Title: Glutathione S transferase T3, isoform B (GstT3) in Drosophila melanogaster

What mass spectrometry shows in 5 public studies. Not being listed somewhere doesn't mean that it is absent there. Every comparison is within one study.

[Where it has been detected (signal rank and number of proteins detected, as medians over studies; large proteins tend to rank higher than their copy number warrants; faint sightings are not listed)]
• larva	#2200 of 5100 (2 studies, 2000 to 2500)
• flight muscle	#1500 of 2200 (1 study)
• S2R+ cells	#2400 of 4200 (1 study)
• prepupa	#3200 of 6900 (1 study)

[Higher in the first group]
• +2 h RPF vs 0 h RPF, in midguts of w1118 Drosophila melanogaster animals: 1.5x (n=4)
• Lsp2 knockdown vs control, in Drosophila melanogaster prepupae: 1.9x (n=6)

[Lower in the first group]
• Fl(2)d knockdown vs lacZ control knockdown, in Drosophila S2R+ cells: 1.9x (n=4)